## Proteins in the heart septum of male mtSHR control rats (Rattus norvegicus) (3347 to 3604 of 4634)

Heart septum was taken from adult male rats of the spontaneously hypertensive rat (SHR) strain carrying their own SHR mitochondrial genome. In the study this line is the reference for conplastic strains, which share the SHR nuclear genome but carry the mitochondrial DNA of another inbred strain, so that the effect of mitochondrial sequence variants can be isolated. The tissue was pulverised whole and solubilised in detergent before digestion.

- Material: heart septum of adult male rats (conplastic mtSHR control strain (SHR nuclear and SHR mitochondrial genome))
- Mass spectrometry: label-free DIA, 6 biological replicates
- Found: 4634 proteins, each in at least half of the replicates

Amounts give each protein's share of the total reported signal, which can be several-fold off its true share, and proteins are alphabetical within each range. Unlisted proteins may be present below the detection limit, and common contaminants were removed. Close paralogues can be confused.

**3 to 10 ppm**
Proteasome activator PA28 N-terminal domain-containing protein (AABR07062753.1); Ig-like domain-containing protein (AABR07065789.1); Abl interactor 1 (Abi1); Actin-binding Rho-activating protein (Abra); Actin related protein 3B (Actr3b); ADAMTS-like protein 4 (Adamtsl4); Adhesion G protein-coupled receptor F5 (Adgrf5); Adenylosuccinate synthetase isozyme 2 (Adss); Adipocyte enhancer-binding protein 1 (Aebp1); AFG3(ATPase family gene 3)-like 1 (S. cerevisiae) (Afg3l1); N(4)-(Beta-N-acetylglucosaminyl)-L-asparaginase (Aga); AKT-interacting protein (Aktip); dolichyl-phosphate beta-glucosyltransferase (Alg5); Ankyrin repeat and FYVE domain containing 1 (Ankfy1); Mineralization regulator ANKH (Ankh); Apolipoprotein L 9a (Apol9a); Amyloid-beta precursor protein (App); Rho GTPase-activating protein 17 (Arhgap17); Rho guanine nucleotide exchange factor 37 (Arhgef37).
Beta-arrestin-1 (Arrb1); Arylsulfatase B (Arsb); Autophagy related 16-like 1 (Atg16l1); Phospholipid-transporting ATPase (Atp9a); Attractin (Atrn); Ataxin 2-like (Atxn2l); BAG family molecular chaperone regulator 5 (Bag5); Brain acid soluble protein 1 (Basp1); Baculoviral IAP repeat-containing 6 (Birc6); Biogenesis of lysosome-related organelles complex 1 subunit 1 (Bloc1s1); BRICK1 subunit of SCAR/WAVE actin nucleating complex (Brk1); BSD domain containing 1 (Bsdc1); Complement C1q subcomponent subunit B (C1qb); Carbonic anhydrase 3 (Ca3); Histone-arginine methyltransferase CARM1 (Carm1); Caspase 7 (Casp7); Chromobox 3 (Cbx3); Coiled-coil serine-rich protein 2 (Ccser2); Cell division cycle 5-like protein (Cdc5l).
CDK5 regulatory subunit-associated protein 3 (Cdk5rap3); Cilia- and flagella-associated protein 36 (Cfap36); Probable cytosolic iron-sulfur protein assembly protein CIAO1 (Ciao1); Uncharacterized protein (Cmc4); CCR4-NOT transcription complex, subunit 1 (Cnot1); Collagen, type IV, alpha 5 (Col4a5); Collagen type V alpha 2 chain (Col5a2); procollagen galactosyltransferase (Colgalt1); COMM domain containing 10 (Commd10); COMM domain-containing protein 3 (Commd3); COMM domain containing 4 (Commd4); COMM domain containing 8 (Commd8); COMM domain containing 9 (Commd9); Coronin-7 (Coro7); Carboxypeptidase D (Cpd); Cleavage and polyadenylation specificity factor subunit 7 (Cpsf7); Protein cereblon (Crbn); Protein disulfide isomerase Creld1 (Creld1); Casein kinase 2 alpha 2 (Csnk2a2).
C-terminal-binding protein 2 (Ctbp2); Cathepsin Z (Ctsz); Dishevelled associated activator of morphogenesis 1 (Daam1); Dolichyl-diphosphooligosaccharide--protein glycosyltransferase subunit DAD1 (Dad1); DDB1 and CUL4 associated factor 6 (Dcaf6); DCN1-like protein (Dcun1d1); Nucleolar RNA helicase 2 (Ddx21); RNA helicase (Ddx23); DEAD-box helicase 42 (Ddx42); Probable ATP-dependent RNA helicase DDX46 (Ddx46); Dehydrogenase/reductase X-linked (Dhrsx); D-aminoacyl-tRNA deacylase (Dtd1); Probable glutamate--tRNA ligase, mitochondrial (Ears2); Elongation factor like GTPase 1 (Efl1); Eukaryotic translation initiation factor 4E family member 3 (Eif4e3); ELMO domain containing 2 (Elmod2); ER membrane protein complex subunit 4 (Emc4); bis(5'-adenosyl)-triphosphatase (Enpp4); AHNAK nucleoprotein (ENSRNOG00000065195).
Large ribosomal subunit protein uL16 (ENSRNOG00000066660); Sushi domain-containing protein (ENSRNOG00000066867); Voltage-dependent anion-selective channel protein 1 (ENSRNOG00000069396); Ectonucleoside triphosphate diphosphohydrolase 5 (Entpd5); EWS RNA-binding protein 1 (Ewsr1); Exocyst complex component 2 (Exoc2); Exocyst complex component 4 (Exoc4); Coagulation factor XIII B chain (F13b); F-box only protein 30 (Fbxo30); F-box and WD repeat domain containing 11 (Fbxw11); F-box and WD-40 domain protein 17 (Fbxw17); FERM domain containing kindlin 3 (Fermt3); Formin homology 2 domain containing 3 (Fhod3); Formin-like 3 (Fmnl3); Far upstream element binding protein 3 (Fubp3); FUN14 domain-containing protein 1 (Fundc1); Guanidinoacetate N-methyltransferase (Gamt); ARF GTPase-activating protein GIT2 (Git2); Beta-galactosidase (Glb1).
GDP-mannose 4,6-dehydratase (Gmds); Guanine nucleotide-binding protein subunit alpha-12 (Gna12); Dihydroxyacetone phosphate acyltransferase (Gnpat); Glucosamine-6-phosphate isomerase (Gnpda2); N-acetylglucosamine-6-sulfatase (Gns); Golgin subfamily A member 5 (Golga5); Glutathione peroxidase (Gpx7); Glutathione S-transferase alpha-5 (Gsta5); Hepatoma-derived growth factor-related protein 2 (Hdgfl2); Hypoxia inducible factor 1 subunit alpha inhibitor (Hif1an); Heat shock factor-binding protein 1 (Hsbp1); Estradiol 17-beta-dehydrogenase 11 (Hsd17b11); Importin 9 (Ipo9); Probable E3 ubiquitin-protein ligase IRF2BPL (Irf2bpl); Iron-sulfur cluster assembly 1 homolog, mitochondrial (Isca1); Integrin beta (Itgb5); Intersectin 2 (Itsn2); Tyrosine-protein kinase (Jak1); Junctophilin (Jph1).
Kalirin (Kalrn); Kelch domain containing 4 (Klhdc4); Importin subunit alpha (Kpna6); LIM domain and actin-binding protein 1 (Lima1); LLGL scribble cell polarity complex component 2 (Llgl2); Lon protease homolog 2, peroxisomal (Lonp2); Lysophosphatidylglycerol acyltransferase 1 (Lpgat1); Alpha-2-macroglobulin receptor-associated protein (Lrpap1); Leucine rich repeat containing 14B (Lrrc14b); LysM and putative peptidoglycan-binding domain-containing protein 2 (Lysmd2); Metallo-beta-lactamase domain containing 2 (Mblac2); MAPK regulated co-repressor interacting protein 2 (Mcrip2); F-actin monooxygenase (Mical3); MIF4G domain-containing protein (Mif4gd); Large ribosomal subunit protein bL32m (Mrpl32); Large ribosomal subunit protein bL33m (Mrpl33); Mitochondrial ribosomal protein S17 (Mrps17); Mitochondrial ribosomal protein S24 (Mrps24); Small ribosomal subunit protein mS33 (Mrps33).
Magnesium transporter MRS2 homolog, mitochondrial (Mrs2); Methionine-R-sulfoxide reductase B2, mitochondrial (Msrb2); Peptide chain release factor 1-like, mitochondrial (Mtrf1l); Multivesicular body subunit 12B (Mvb12b); Mevalonate kinase (Mvk); Myelin expression factor 2 (Myef2); N-alpha-acetyltransferase 20 (Naa20); N-acetylated alpha-linked acidic dipeptidase 2 (Naalad2); N-acyl-phosphatidylethanolamine-hydrolyzing phospholipase D (Napepld); Nuclear cap-binding protein subunit 1 (Ncbp1); Adaptin ear-binding coat-associated protein 2 (Necap2); Nuclear factor 1 (Nfic); Nuclear factor NF-kappa-B p105 subunit (Nfkb1); NF-kappa-B inhibitor-interacting Ras-like protein 2 (Nkiras2); Nucleoside diphosphate kinase 6 (Nme6); Nucleolar protein 3 (Nol3); Nucleolar protein 58 (Nop58); NAD-capped RNA hydrolase NUDT12 (Nudt12); NAD(+) diphosphatase (Nudt13).
Nudix hydrolase 15 (Nudt15); Nudix hydrolase 16 like 1 (Nudt16l1); Oxysterol-binding protein (Osbpl2); Oxysterol-binding protein (Osbpl8); tRNA N6-adenosine threonylcarbamoyltransferase, mitochondrial (Osgepl1); Proton-activated chloride channel (Pacc1); Phosphofurin acidic cluster sorting protein 1 (Pacs1); Pericentriolar material 1 (Pcm1); 2',5'-phosphodiesterase 12 (Pde12); cGMP-dependent 3',5'-cyclic phosphodiesterase (Pde2a); protein disulfide-isomerase (Pdia2); 3-phosphoinositide-dependent protein kinase 1 (Pdpk1); Peflin (Pef1); Peroxisomal biogenesis factor 11 beta (Pex11b); Geranylgeranyl transferase type-1 subunit beta (Pggt1b); Phosphorylase b kinase regulatory subunit alpha, skeletal muscle isoform (Phka1); Phytanoyl-CoA hydroxylase-interacting protein (Phyhip); Serine/threonine-protein kinase N2 (Pkn2); Putative phospholipase B-like 2 (Plbd2).
1-phosphatidylinositol 4,5-bisphosphate phosphodiesterase delta-1 (Plcd1); Phospholipid transfer protein (Pltp); Plexin domain containing 2 (Plxdc2); Plexin B1 (Plxnb1); Pinin (Pnn); Patatin-like phospholipase domain-containing protein 2 (Pnpla2); GDP-fucose protein O-fucosyltransferase 1 (Pofut1); DNA-directed RNA polymerase subunit beta (Polr2b); Peptidyl-prolyl cis-trans isomerase E (Ppie); Protein phosphatase 1G (Ppm1g); protein-serine/threonine phosphatase (Ppm1l); Mitochondrial ribonuclease P catalytic subunit (Prorp); U4/U6 small nuclear ribonucleoprotein Prp31 (Prpf31); Pre-mRNA-splicing factor 38A (Prpf38a); Proteasome assembly chaperone 3 (Psmg3); Protein prenyltransferase alpha subunit repeat containing 1 (Ptar1); Tyrosine-protein phosphatase non-receptor type 2 (Ptpn2); UPF0449 protein C19orf25 homolog (Q6AY72); RAN binding protein 2 (Ranbp2).
RAS protein activator like 2 (Rasal2); Histone-binding protein RBBP7 (Rbbp7); RNA-binding protein 20 (Rbm20); RNA binding motif protein 25-like 1 (Rbm25l1); RAB11 binding and LisH domain, coiled-coil and HEAT repeat containing (Relch); Reticulophagy regulator 1 (Retreg1); Ras-related GTP-binding protein (Rragd); Retinoic acid receptor RXR-gamma (Rxrg); S100 calcium binding protein A16 (S100a16); Sacsin molecular chaperone (Sacs); Stromal cell-derived factor 2-like 1 (Sdf2l1); SEC63 homolog, protein translocation regulator (Sec63); Semaphorin-3C (Sema3c); Splicing factor 3A subunit 2 (Sf3a2); Solute carrier family 12 member 4 (Slc12a4); Mitochondrial S-adenosylmethionine carrier protein (Slc25a26); Solute carrier family 25 member 32 (Slc25a32); Solute carrier family 25, member 35 (Slc25a35); Amino acid transporter heavy chain SLC3A2 (Slc3a2).
Mothers against decapentaplegic homolog 2 (Smad2); Small ArfGAP 1 (Smap1); SWI/SNF related, matrix associated, actin dependent regulator of chromatin, subfamily a, member 2 (Smarca2); SWI/SNF related, matrix associated, actin dependent regulator of chromatin, subfamily c, member 2 (Smarcc2); WD40 repeat-containing protein SMU1 (Smu1); Small nuclear ribonucleoprotein U5 subunit 40 (Snrnp40); Sorting nexin (Snx6); Sortilin (Sort1); Spartin (Spart); Steroid receptor RNA activator 1 (Sra1); Sulfiredoxin-1 (Srxn1); Stromal interaction molecule 1 (Stim1); Serine/threonine-protein kinase 24 (Stk24); Striatin (Strn); Syntaxin binding protein 6 (Stxbp6); SURP and G patch domain containing 2 (Sugp2); Tafazzin family protein (Tafazzin); Antigen peptide transporter 1 (Tap1); Antigen peptide transporter 2 (Tap2).
Tapasin (Tapbp); TBC1 domain family, member 13 (Tbc1d13); TBC1 domain family member 23 (Tbc1d23); Transcription elongation regulator 1 (Tcerg1); Thioesterase superfamily member 7 (Them7); Mitochondrial import inner membrane translocase subunit Tim22 (Timm22); Transmembrane emp24 domain-containing protein 5 (Tmed5); Transmembrane protein 205 (Tmem205); Transmembrane protein 223 (Tmem223); Tropomodulin-2 (Tmod2); Translocating chain-associated membrane protein 1 (Tram1); Trafficking protein particle complex subunit 11 (Trappc11); Tubulin beta chain (Tubb6); UDP-N-acetylglucosamine pyrophosphorylase 1 (Uap1); Ubiquitin-associated protein 2 (Ubap2); Ubiquilin 2 (Ubqln2); Nucleolar transcription factor 1 (Ubtf); Uridine-cytidine kinase 2 (Uck2); Vesicle transport protein USE1 (Use1).
Ubiquitin carboxyl-terminal hydrolase 28 (Usp28); Vacuolar protein sorting-associated protein 18 homolog (Vps18); VPS35 endosomal protein-sorting factor-like (Vps35l); VPS37C subunit of ESCRT-I (Vps37c); Vesicle transport through interaction with t-SNAREs homolog 1A (Vti1a); WASH complex subunit 5 (Washc5); WD repeat and FYVE domain containing 1 (Wdfy1); WD repeat-containing protein 48 (Wdr48); Tyrosine-protein kinase Yes (Yes1); Protein YIF1B (Yif1b); Ubiquitin thioesterase OTU1 (Yod1).